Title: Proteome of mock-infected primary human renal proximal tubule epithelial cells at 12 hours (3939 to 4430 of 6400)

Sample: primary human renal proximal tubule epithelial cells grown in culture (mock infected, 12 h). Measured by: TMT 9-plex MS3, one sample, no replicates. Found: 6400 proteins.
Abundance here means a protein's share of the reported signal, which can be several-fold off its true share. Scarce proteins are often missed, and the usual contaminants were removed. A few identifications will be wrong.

symbol	name	abundance (ppm)
PPWD1	Peptidylprolyl isomerase domain and WD repeat-containing protein 1	38
RRP15	RRP15-like protein	38
MKNK1	MAP kinase-interacting serine/threonine-protein kinase 1	38
KCTD10	BTB/POZ domain-containing adapter for CUL3-mediated RhoA degradation protein 3	38
LRCH1	Leucine-rich repeat and calponin homology domain-containing protein 1	38
SCAF4	SR-related and CTD-associated factor 4	38
BPGM	Bisphosphoglycerate mutase	38
FGD4	FYVE, RhoGEF and PH domain-containing protein 4	38
RELB	Transcription factor RelB	38
SMDT1	Essential MCU regulator, mitochondrial	38
MED8	Mediator of RNA polymerase II transcription subunit 8	38
GATD1	Glutamine amidotransferase-like class 1 domain-containing protein 1	38
IREB2	Iron-responsive element-binding protein 2	38
QSOX2	Sulfhydryl oxidase 2	38
HSD17B8	(3R)-3-hydroxyacyl-CoA dehydrogenase	38
STAT2	Signal transducer and activator of transcription 2	38
TMX4	Thioredoxin-related transmembrane protein 4	38
POLR2D	DNA-directed RNA polymerase II subunit RPB4	38
ZFYVE26	Zinc finger FYVE domain-containing protein 26	38
EPHX2	Bifunctional epoxide hydrolase 2	38
LPIN2	Phosphatidate phosphatase LPIN2	38
OARD1	ADP-ribose glycohydrolase OARD1	38
CD276	CD276 antigen	38
BLTP1	Bridge-like lipid transfer protein family member 1	38
MAP3K5	Mitogen-activated protein kinase kinase kinase 5	38
DRG2	Developmentally-regulated GTP-binding protein 2	38
NRAS	GTPase NRas	38
MICAL1	[F-actin]-monooxygenase MICAL1	38
NOL8	Nucleolar protein 8	38
APTX	Aprataxin	38
APC	Adenomatous polyposis coli protein	38
MAPK8IP3	C-Jun-amino-terminal kinase-interacting protein 3	38
ISOC2	Isochorismatase domain-containing protein 2	38
GFER	FAD-linked sulfhydryl oxidase ALR	38
SETD1A	Histone-lysine N-methyltransferase SETD1A	38
CDC123	Translation initiation factor eIF2 assembly protein	38
ZNF598	E3 ubiquitin-protein ligase ZNF598	37
TTL	Tubulin--tyrosine ligase	37
KMT2A	Histone-lysine N-methyltransferase 2A	37
KAZN	Kazrin	37
RHOB	Rho-related GTP-binding protein RhoB	37
CRIM1	Cysteine-rich motor neuron 1 protein	37
GMIP	GEM-interacting protein	37
DECR2	Peroxisomal 2,4-dienoyl-CoA reductase [(3E)-enoyl-CoA-producing]	37
TSPAN3	Tetraspanin-3	37
NIP7	60S ribosome subunit biogenesis protein NIP7 homolog	37
CRBN	Protein cereblon	37
LANCL1	Glutathione S-transferase LANCL1	37
LLGL2	LLGL scribble cell polarity complex component 2	37
RDH14	Retinol dehydrogenase 14	37
ANKRD50	Ankyrin repeat domain-containing protein 50	37
SNCG	Gamma-synuclein	37
RAB4B	Ras-related protein Rab-4B	37
PLEKHA1	Pleckstrin homology domain-containing family A member 1	37
PPP2R5E	Serine/threonine-protein phosphatase 2A 56 kDa regulatory subunit epsilon isoform	37
FBXL6	F-box/LRR-repeat protein 6	37
SBF2	Myotubularin-related protein 13	37
HEATR6	HEAT repeat-containing protein 6	37
INPP5F	Phosphatidylinositide phosphatase SAC2	37
POLR1F	DNA-directed RNA polymerase I subunit RPA43	37
ATP8B1	Phospholipid-transporting ATPase IC	37
ALG11	GDP-Man:Man(3)GlcNAc(2)-PP-Dol alpha-1,2-mannosyltransferase	37
DNAJC21	DnaJ homolog subfamily C member 21	37
MRPL20	Large ribosomal subunit protein bL20m	37
CASKIN2	Caskin-2	37
TENT4B	Terminal nucleotidyltransferase 4B	37
RPP30	Ribonuclease P protein subunit p30	37
ARHGEF10L	Rho guanine nucleotide exchange factor 10-like protein	37
TMEM19	Transmembrane protein 19	37
HERPUD2	Homocysteine-responsive endoplasmic reticulum-resident ubiquitin-like domain member 2 protein	37
SLC6A8	Sodium- and chloride-dependent creatine transporter 1	37
CWC22	Pre-mRNA-splicing factor CWC22 homolog	37
MBD1	Methyl-CpG-binding domain protein 1	37
WDR59	GATOR2 complex protein WDR59	37
AMT	Aminomethyltransferase, mitochondrial	37
P3H2	Prolyl 3-hydroxylase 2	37
CD74	HLA class II histocompatibility antigen gamma chain	37
TECPR1	Tectonin beta-propeller repeat-containing protein 1	37
TOE1	Target of EGR1 protein 1	37
RXRB	Retinoic acid receptor RXR-beta	37
RALGAPA1	Ral GTPase-activating protein subunit alpha-1	37
NR2C2AP	Nuclear receptor 2C2-associated protein	37
ZNF22	Zinc finger protein 22	37
CHMP6	Charged multivesicular body protein 6	37
MKRN1	E3 ubiquitin-protein ligase makorin-1	37
FAM111B	Serine protease FAM111B	37
BPHL	Serine hydrolase BPHL	37
FN3K	Fructosamine-3-kinase	37
ERCC3	General transcription and DNA repair factor IIH helicase/translocase subunit XPB	37
ITFG1	T-cell immunomodulatory protein	37
TRUB1	Pseudouridylate synthase TRUB1	37
TEAD3	Transcriptional enhancer factor TEF-5	36
GTF3C3	General transcription factor 3C polypeptide 3	36
YBEY	Endoribonuclease YbeY	36
DTWD2	tRNA-uridine aminocarboxypropyltransferase 2	36
ZMYM3	Zinc finger MYM-type protein 3	36
PKD2	Polycystin-2	36
ORC5	Origin recognition complex subunit 5	36
LENG8	Leukocyte receptor cluster member 8	36
POLG2	DNA polymerase subunit gamma-2	36
STAG2	Cohesin subunit SA-2	36
PTPRA	Receptor-type tyrosine-protein phosphatase	36
TRAPPC10	Trafficking protein particle complex subunit 10	36
UBN1	Ubinuclein-1	36
NCOR2	Nuclear receptor corepressor 2	36
ARF5	ADP-ribosylation factor 5	36
TUBG1	Tubulin gamma-1 chain	36
SRPK2	SRSF protein kinase 2	36
COL6A3	Collagen alpha-3(VI) chain	36
MRPL21	Large ribosomal subunit protein bL21m	36
NDUFA8	NADH dehydrogenase [ubiquinone] 1 alpha subcomplex subunit 8	36
AAMDC	Mth938 domain-containing protein	36
COPE	Coatomer subunit epsilon	36
STXBP4	Syntaxin-binding protein 4	36
MRPS25	Small ribosomal subunit protein mS25	36
TAF4	Transcription initiation factor TFIID subunit 4	36
PPP2R2D	Serine/threonine-protein phosphatase 2A 55 kDa regulatory subunit B delta isoform	36
PCNT	Pericentrin	36
LZTR1	Leucine-zipper-like transcriptional regulator 1	36
SNX7	Sorting nexin-7	36
FRMD4A	FERM domain-containing protein 4A	36
MTRR	Methionine synthase reductase	36
CROT	Peroxisomal carnitine O-octanoyltransferase	36
TACC3	Transforming acidic coiled-coil-containing protein 3	36
CD82	CD82 antigen	36
DDX28	Probable ATP-dependent RNA helicase DDX28	36
NUDT21	Cleavage and polyadenylation specificity factor subunit 5	36
NENF	Neudesin	36
RBM12B	RNA-binding protein 12B	36
KMT2D	Histone-lysine N-methyltransferase 2D	36
CAAP1	Caspase activity and apoptosis inhibitor 1	36
ANKRD52	Serine/threonine-protein phosphatase 6 regulatory ankyrin repeat subunit C	36
OAS3	2'-5'-oligoadenylate synthase 3	36
UQCRH	Cytochrome b-c1 complex subunit 6, mitochondrial	36
CPSF2	Cleavage and polyadenylation specificity factor subunit 2	36
IRF2BP2	Interferon regulatory factor 2-binding protein 2	36
IFT172	Intraflagellar transport protein 172 homolog	36
BAIAP2L2	BAR/IMD domain-containing adapter protein 2-like 2	36
RAD21	Double-strand-break repair protein rad21 homolog	35
SLC30A9	Proton-coupled zinc antiporter SLC30A9, mitochondrial	35
TAB2	TGF-beta-activated kinase 1 and MAP3K7-binding protein 2	35
KCNMA1	Calcium-activated potassium channel subunit alpha-1	35
GRB10	Growth factor receptor-bound protein 10	35
SOWAHC	Ankyrin repeat domain-containing protein SOWAHC	35
RPS4Y1	Small ribosomal subunit protein eS4, Y isoform 1	35
TRIM16	Tripartite motif-containing protein 16	35
TBL1X	F-box-like/WD repeat-containing protein TBL1X	35
DDA1	DET1- and DDB1-associated protein 1	35
RAB38	Ras-related protein Rab-38	35
RPUSD2	Pseudouridylate synthase RPUSD2	35
ANKRD28	Serine/threonine-protein phosphatase 6 regulatory ankyrin repeat subunit A	35
MT1E	Metallothionein-1E	35
TSN	Translin	35
EGFR	Epidermal growth factor receptor	35
HMG20A	High mobility group protein 20A	35
UBXN7	UBX domain-containing protein 7	35
C12orf57	Protein C10	35
RFX5	DNA-binding protein RFX5	35
SUCO	SUN domain-containing ossification factor	35
FIBP	Acidic fibroblast growth factor intracellular-binding protein	35
AATF	Protein AATF	35
HPS5	BLOC-2 complex member HPS5	35
ASRGL1	Isoaspartyl peptidase/L-asparaginase	35
ATF7IP	Activating transcription factor 7-interacting protein 1	35
RPP40	Ribonuclease P protein subunit p40	35
ATG3	Ubiquitin-like-conjugating enzyme ATG3	35
RBM5	RNA-binding protein 5	35
ACBD6	Acyl-CoA-binding domain-containing protein 6	35
LRRC20	Leucine-rich repeat-containing protein 20	35
LAMB2	Laminin subunit beta-2	35
TMEM115	Transmembrane protein 115	35
SLC2A2	Solute carrier family 2, facilitated glucose transporter member 2	35
MORC2	ATPase MORC2	35
IFT88	Intraflagellar transport protein 88 homolog	35
ARMH3	Armadillo-like helical domain-containing protein 3	35
TATDN3	Deoxyribonuclease TATDN3	35
TCAF1	TRPM8 channel-associated factor 1	35
CC2D1B	Coiled-coil and C2 domain-containing protein 1B	35
SLC25A46	Mitochondrial outer membrane protein SLC25A46	35
RAB43	Ras-related protein Rab-43	35
STARD7	StAR-related lipid transfer protein 7, mitochondrial	35
TIMM17A	Mitochondrial import inner membrane translocase subunit Tim17-A	35
KIFAP3	Kinesin-associated protein 3	35
TIMM21	Mitochondrial import inner membrane translocase subunit Tim21	35
KIF16B	Kinesin-like protein KIF16B	35
FIG4	Polyphosphoinositide phosphatase	35
DHX33	ATP-dependent RNA helicase DHX33	35
DAPK3	Death-associated protein kinase 3	35
DCUN1D1	DCN1-like protein 1	35
IRF2BP1	Interferon regulatory factor 2-binding protein 1	35
TXNIP	Thioredoxin-interacting protein	34
MELK	Maternal embryonic leucine zipper kinase	34
MAPKAPK2	MAP kinase-activated protein kinase 2	34
MBOAT2	Membrane-bound glycerophospholipid O-acyltransferase 2	34
SUMO2	Small ubiquitin-related modifier 2	34
RBPMS	RNA-binding protein with multiple splicing	34
TBC1D7	TBC1 domain family member 7	34
SPATS2	Spermatogenesis-associated serine-rich protein 2	34
POLR2I	DNA-directed RNA polymerase II subunit RPB9	34
NARS2	Asparaginyl-tRNA synthetase	34
DAGLB	Diacylglycerol lipase-beta	34
COG6	Conserved oligomeric Golgi complex subunit 6	34
MICALL2	MICAL-like protein 2	34
ABI3BP	Target of Nesh-SH3	34
NEDD4	E3 ubiquitin-protein ligase NEDD4	34
SMAP	Small acidic protein	34
FARP2	FERM, ARHGEF and pleckstrin domain-containing protein 2	34
TMX3	Protein disulfide-isomerase TMX3	34
PXK	PX domain-containing protein kinase-like protein	34
ENTPD5	Nucleoside diphosphate phosphatase ENTPD5	34
MARK3	MAP/microtubule affinity-regulating kinase 3	34
AGA	N(4)-(beta-N-acetylglucosaminyl)-L-asparaginase	34
RNF114	E3 ubiquitin-protein ligase RNF114	34
MAPKAP1	Target of rapamycin complex 2 subunit MAPKAP1	34
SLC4A4	Electrogenic sodium bicarbonate cotransporter 1	34
LMBRD2	G-protein coupled receptor-associated protein LMBRD2	34
PEX3	Peroxisomal biogenesis factor 3	34
ZNF609	Zinc finger protein 609	34
SNX33	Sorting nexin-33	34
DCK	Deoxycytidine kinase	34
REXO1	RNA exonuclease 1 homolog	34
BCL2L2	Bcl-2-like protein 2	34
TMEM63B	Mechanosensitive cation channel TMEM63B	34
DYM	Dymeclin	34
BAG1	BAG family molecular chaperone regulator 1	34
MTMR2	Phosphatidylinositol-3,5-bisphosphate 3-phosphatase MTMR2	34
PTS	6-pyruvoyl tetrahydrobiopterin synthase	34
NID2	Nidogen-2	34
ACACB	Acetyl-CoA carboxylase 2	34
CYB5R4	Cytochrome b5 reductase 4	34
ADGRL2	Adhesion G protein-coupled receptor L2	34
SUZ12	Polycomb protein SUZ12	34
MED13	Mediator of RNA polymerase II transcription subunit 13	33
TRAF3IP1	TRAF3-interacting protein 1	33
TINAG	Tubulointerstitial nephritis antigen	33
FBXO30	F-box only protein 30	33
REEP3	Receptor expression-enhancing protein 3	33
TSC22D1	TSC22 domain family protein 1	33
PLCD1	1-phosphatidylinositol 4,5-bisphosphate phosphodiesterase delta-1	33
STX8	Syntaxin-8	33
ZMAT2	Zinc finger matrin-type protein 2	33
SEPSECS	O-phosphoseryl-tRNA(Sec) selenium transferase	33
PLEKHM1	Pleckstrin homology domain-containing family M member 1	33
XAB2	Pre-mRNA-splicing factor SYF1	33
RBIS	Ribosomal biogenesis factor	33
SAAL1	Protein SAAL1	33
CLPP	ATP-dependent Clp protease proteolytic subunit, mitochondrial	33
STX2	Syntaxin-2	33
PMS1	PMS1 protein homolog 1	33
ANKRD27	Ankyrin repeat domain-containing protein 27	33
SETDB1	Histone-lysine N-methyltransferase SETDB1	33
CHMP4A	Charged multivesicular body protein 4a	33
LTBP2	Latent-transforming growth factor beta-binding protein 2	33
PPP3CC	Serine/threonine-protein phosphatase 2B catalytic subunit gamma isoform	33
RPAP2	Putative RNA polymerase II subunit B1 CTD phosphatase RPAP2	33
RPRD1A	Regulation of nuclear pre-mRNA domain-containing protein 1A	33
NFIA	Nuclear factor 1 A-type	33
ZFYVE1	Zinc finger FYVE domain-containing protein 1	33
SNX24	Sorting nexin-24	33
ENPP4	Bis(5'-adenosyl)-triphosphatase ENPP4	33
PIK3CB	Phosphatidylinositol 4,5-bisphosphate 3-kinase catalytic subunit beta isoform	33
SMPDL3A	Cyclic GMP-AMP phosphodiesterase SMPDL3A	33
IFIT3	Interferon-induced protein with tetratricopeptide repeats 3	33
ZNF592	Zinc finger protein 592	33
IRGQ	Immunity-related GTPase family Q protein	33
SCFD2	Sec1 family domain-containing protein 2	33
EPHA7	Ephrin type-A receptor 7	33
RANBP9	Ran-binding protein 9	33
BRD1	Bromodomain-containing protein 1	33
SLC25A4	ADP/ATP translocase 1	33
FOSL2	Fos-related antigen 2	33
PAIP2	Polyadenylate-binding protein-interacting protein 2	33
JAG1	Protein jagged-1	33
DYNLT1	Dynein light chain Tctex-type 1	33
HMMR	Hyaluronan mediated motility receptor	33
TMC4	Voltage-gated chloride channel TMC4	33
MRPS21	Small ribosomal subunit protein bS21m	33
ITGB8	Integrin beta-8	33
SPINT1	Kunitz-type protease inhibitor 1	33
SRSF8	Serine/arginine-rich splicing factor 8	33
TSSC4	U5 small nuclear ribonucleoprotein TSSC4	33
THOC3	THO complex subunit 3	33
LZIC	Protein LZIC	32
SLC25A15	Mitochondrial ornithine transporter 1	32
PRKD2	Serine/threonine-protein kinase D2	32
HDDC3	Guanosine-3',5'-bis(diphosphate) 3'-pyrophosphohydrolase MESH1	32
KPNA2	Importin subunit alpha-1	32
INTS12	Integrator complex subunit 12	32
CANT1	Soluble calcium-activated nucleotidase 1	32
SLC4A1AP	Kanadaptin	32
DHX37	Probable ATP-dependent RNA helicase DHX37	32
GJA1	Gap junction alpha-1 protein	32
ZFP91	E3 ubiquitin-protein ligase ZFP91	32
BBS9	Protein PTHB1	32
MAPK8	Mitogen-activated protein kinase 8	32
PATL1	Protein PAT1 homolog 1	32
ATP1B3	Sodium/potassium-transporting ATPase subunit beta-3	32
FYN	Tyrosine-protein kinase Fyn	32
RPL39	Large ribosomal subunit protein eL39	32
EXTL3	Exostosin-like 3	32
PRKCI	Protein kinase C iota type	32
PTPRG	Receptor-type tyrosine-protein phosphatase gamma	32
JMJD1C	Probable JmjC domain-containing histone demethylation protein 2C	32
LPGAT1	Acyl-CoA:lysophosphatidylglycerol acyltransferase 1	32
NIF3L1	NIF3-like protein 1	32
TMEM87B	Transmembrane protein 87B	32
MRPS33	Small ribosomal subunit protein mS33	32
CALCOCO1	Calcium-binding and coiled-coil domain-containing protein 1	32
RAB2B	Ras-related protein Rab-2B	32
CASP6	Caspase-6	32
NAA16	N-alpha-acetyltransferase 16, NatA auxiliary subunit	32
CIP2A	Protein CIP2A	32
TOP3B	DNA topoisomerase 3-beta-1	32
BLOC1S5	Biogenesis of lysosome-related organelles complex 1 subunit 5	32
CELF2	CUGBP Elav-like family member 2	32
IQGAP3	Ras GTPase-activating-like protein IQGAP3	32
FERMT1	Fermitin family homolog 1	32
TLL1	Tolloid-like protein 1	32
DHX32	Putative pre-mRNA-splicing factor ATP-dependent RNA helicase DHX32	32
SELENOO	Protein adenylyltransferase SelO, mitochondrial	32
TRAPPC11	Trafficking protein particle complex subunit 11	32
SCAF1	Splicing factor, arginine/serine-rich 19	32
SF3B4	Splicing factor 3B subunit 4	32
ZMYND11	Zinc finger MYND domain-containing protein 11	32
B3GALNT2	UDP-GalNAc:beta-1,3-N-acetylgalactosaminyltransferase 2	32
PIK3CA	Phosphatidylinositol 4,5-bisphosphate 3-kinase catalytic subunit alpha isoform	32
RIPOR1	Rho family-interacting cell polarization regulator 1	32
NES	Nestin	31
DDX60	Probable ATP-dependent RNA helicase DDX60	31
PTPRE	Receptor-type tyrosine-protein phosphatase epsilon	31
SPRYD4	SPRY domain-containing protein 4	31
FXYD2	Sodium/potassium-transporting ATPase subunit gamma	31
SPINT2	Kunitz-type protease inhibitor 2	31
CEP55	Centrosomal protein of 55 kDa	31
BORCS8	BLOC-1-related complex subunit 8	31
USP33	Ubiquitin carboxyl-terminal hydrolase 33	31
POMP	Proteasome maturation protein	31
MLXIP	MLX-interacting protein	31
TTI1	TELO2-interacting protein 1 homolog	31
ATN1	Atrophin-1	31
NOP53	Ribosome biogenesis protein NOP53	31
STK26	Serine/threonine-protein kinase 26	31
PLXNA1	Plexin-A1	31
NUBP1	Cytosolic Fe-S cluster assembly factor NUBP1	31
EOGT	EGF domain-specific O-linked N-acetylglucosamine transferase	31
MTERF3	Transcription termination factor 3, mitochondrial	31
CEP41	Centrosomal protein of 41 kDa	31
KIF13A	Kinesin-like protein KIF13A	31
GCOM1	DNA-directed RNA polymerase II subunit GRINL1A	31
FAS	Tumor necrosis factor receptor superfamily member 6	31
GNL3L	Guanine nucleotide-binding protein-like 3-like protein	31
DENND3	DENN domain-containing protein 3	31
STARD3NL	STARD3 N-terminal-like protein	31
HDAC4	Histone deacetylase 4	31
ANKRD39	Ankyrin repeat domain-containing protein 39	31
RBMS2	RNA-binding motif, single-stranded-interacting protein 2	31
STK17A	Serine/threonine-protein kinase 17A	31
ARRB2	Beta-arrestin-2	31
TICAM2	TIR domain-containing adapter molecule 2	31
C9orf78	Splicing factor C9orf78	31
COL8A1	Collagen alpha-1(VIII) chain	31
DAB2IP	Disabled homolog 2-interacting protein	31
BTD	Biotinidase	31
HAT1	Histone acetyltransferase type B catalytic subunit	31
SREBF2	Sterol regulatory element-binding protein 2	31
DNAJB14	DnaJ homolog subfamily B member 14	31
CASP8	Caspase-8	31
ATP13A3	Polyamine-transporting ATPase 13A3	31
EXOSC7	Exosome complex component RRP42	31
EMSY	BRCA2-interacting transcriptional repressor EMSY	31
DDI2	Protein DDI1 homolog 2	31
SLCO4A1	Solute carrier organic anion transporter family member 4A1	31
GPNMB	Transmembrane glycoprotein NMB	31
THOC6	THO complex subunit 6	31
AP4B1	AP-4 complex subunit beta-1	31
KCTD12	BTB/POZ domain-containing protein KCTD12	31
C5orf22	UPF0489 protein C5orf22	31
IWS1	Protein IWS1 homolog	31
TMEM245	Transmembrane protein 245	31
INTS1	Integrator complex subunit 1	30
ASB9	Ankyrin repeat and SOCS box protein 9	30
SARDH	Sarcosine dehydrogenase, mitochondrial	30
TAX1BP3	Tax1-binding protein 3	30
DCUN1D5	DCN1-like protein 5	30
MAP2K4	Dual specificity mitogen-activated protein kinase kinase 4	30
HSCB	Iron-sulfur cluster co-chaperone protein HscB	30
SIPA1	Signal-induced proliferation-associated protein 1	30
RENBP	N-acylglucosamine 2-epimerase	30
UBL7	Ubiquitin-like protein 7	30
PARS2	Probable proline--tRNA ligase, mitochondrial	30
PTPN3	Tyrosine-protein phosphatase non-receptor type 3	30
MRPS14	Small ribosomal subunit protein uS14m	30
SMAD5	Mothers against decapentaplegic homolog 5	30
UBE2L6	Ubiquitin/ISG15-conjugating enzyme E2 L6	30
UFSP2	Ufm1-specific protease 2	30
PDE4D	3',5'-cyclic-AMP phosphodiesterase 4D	30
PSMF1	Proteasome inhibitor PI31 subunit	30
TAF7	Transcription initiation factor TFIID subunit 7	30
ACADSB	Short/branched chain specific acyl-CoA dehydrogenase, mitochondrial	30
COMMD6	COMM domain-containing protein 6	30
RPP38	Ribonuclease P protein subunit p38	30
MED16	Mediator of RNA polymerase II transcription subunit 16	30
PITPNM1	Membrane-associated phosphatidylinositol transfer protein 1	30
PRIM1	DNA primase small subunit	30
MTX3	Metaxin-3	30
AP1G2	AP-1 complex subunit gamma-like 2	30
XPNPEP3	Xaa-Pro aminopeptidase 3	30
CUTA	Protein CutA	30
CDC42EP4	Cdc42 effector protein 4	30
ZNG1E	Zinc-regulated GTPase metalloprotein activator 1E	30
PRPSAP1	Phosphoribosyl pyrophosphate synthase-associated protein 1	30
GPAT3	Glycerol-3-phosphate acyltransferase 3	30
PLEKHF2	Pleckstrin homology domain-containing family F member 2	30
AKAP8L	A-kinase anchor protein 8-like	30
ANGPTL4	Angiopoietin-related protein 4	30
NUBP2	Cytosolic Fe-S cluster assembly factor NUBP2	30
C17orf62	Essential for reactive oxygen species protein	30
ZNF207	BUB3-interacting and GLEBS motif-containing protein ZNF207	30
DHRS7B	Dehydrogenase/reductase SDR family member 7B	30
OGFRL1	Opioid growth factor receptor-like protein 1	30
SIRT2	NAD-dependent protein deacetylase sirtuin-2	30
GOLM2	Protein GOLM2	30
HEATR3	HEAT repeat-containing protein 3	30
IFT122	Intraflagellar transport protein 122 homolog	30
WDR73	Integrator complex assembly factor WDR73	30
ADGRG1	Adhesion G-protein coupled receptor G1	30
HSDL1	Inactive hydroxysteroid dehydrogenase-like protein 1	30
HEG1	Protein HEG homolog 1	30
RAB6A	Ras-related protein Rab-6A	30
RAI1	Retinoic acid-induced protein 1	30
GAN	Gigaxonin	30
GFRA1	GDNF family receptor alpha-1	30
ATP5MF-PTCD1	Pentatricopeptide repeat-containing protein 1, mitochondrial	30
POLR1G	DNA-directed RNA polymerase I subunit RPA34	30
PAK1IP1	p21-activated protein kinase-interacting protein 1	30
COQ7	NADPH-dependent 3-demethoxyubiquinone 3-hydroxylase, mitochondrial	30
SNRNP27	U4/U6.U5 small nuclear ribonucleoprotein 27 kDa protein	30
OBI1	ORC ubiquitin ligase 1	30
ANAPC5	Anaphase-promoting complex subunit 5	30
SLC25A52	Solute carrier family 25 member 52	30
STOML1	Stomatin-like protein 1	30
MRPL23	Large ribosomal subunit protein uL23m	30
MRPL3	39S ribosomal protein L3, mitochondrial	30
UBE3C	Ubiquitin-protein ligase E3C	30
SLC25A35	Solute carrier family 25 member 35	30
NCAPG	Condensin complex subunit 3	30
KNL1	Outer kinetochore KNL1 complex subunit KNL1	29
ITCH	E3 ubiquitin-protein ligase Itchy homolog	29
MOB2	MOB kinase activator 2	29
C1D	Nuclear nucleic acid-binding protein C1D	29
TRIM55	Tripartite motif-containing protein 55	29
KIFC3	Kinesin-like protein KIFC3	29
SLC20A1	Sodium-dependent phosphate transporter 1	29
MRPS10	Small ribosomal subunit protein uS10m	29
INO80	Chromatin-remodeling ATPase INO80	29
KHDC4	KH homology domain-containing protein 4	29
MARCHF5	E3 ubiquitin-protein ligase MARCHF5	29
NDUFS2	NADH dehydrogenase [ubiquinone] iron-sulfur protein 2, mitochondrial	29
CHP1	Calcineurin B homologous protein 1	29
CENPF	Centromere protein F	29
APAF1	Apoptotic protease-activating factor 1	29
MED4	Mediator of RNA polymerase II transcription subunit 4	29
FMNL1	Formin-like protein 1	29
PROSER2	Proline and serine-rich protein 2	29
TAMM41	Phosphatidate cytidylyltransferase, mitochondrial	29
NSRP1	Nuclear speckle splicing regulatory protein 1	29
TIMM29	Mitochondrial import inner membrane translocase subunit Tim29	29
SLC38A10	Solute carrier family 38 member 10	29
MCUR1	Mitochondrial calcium uniporter regulator 1	29
NMD3	60S ribosomal export protein NMD3	29
AFF4	AF4/FMR2 family member 4	29
SH3RF1	E3 ubiquitin-protein ligase SH3RF1	29
OSBPL6	Oxysterol-binding protein-related protein 6	29
MED12	Mediator of RNA polymerase II transcription subunit 12	29
SLC7A5	Large neutral amino acids transporter small subunit 1	29
SEMA7A	Semaphorin-7A	29
INTS4	Integrator complex subunit 4	29
SRSF6	Serine/arginine-rich splicing factor 6	29
BNC2	Zinc finger protein basonuclin-2	29
HDDC2	5'-deoxynucleotidase HDDC2	29
STARD9	StAR-related lipid transfer protein 9	29
WWP1	NEDD4-like E3 ubiquitin-protein ligase WWP1	29
POLR3D	DNA-directed RNA polymerase III subunit RPC4	29
MDP1	Magnesium-dependent phosphatase 1	29
SLU7	Pre-mRNA-splicing factor SLU7	29
MAPK13	Mitogen-activated protein kinase 13	29
RCOR3	REST corepressor 3	29
GPC1	Glypican-1	29
PURB	Transcriptional regulator protein Pur-beta	29
SLC39A6	Zinc transporter ZIP6	29
HDGFL2	Hepatoma-derived growth factor-related protein 2	29
RAB29	Ras-related protein Rab-7L1	29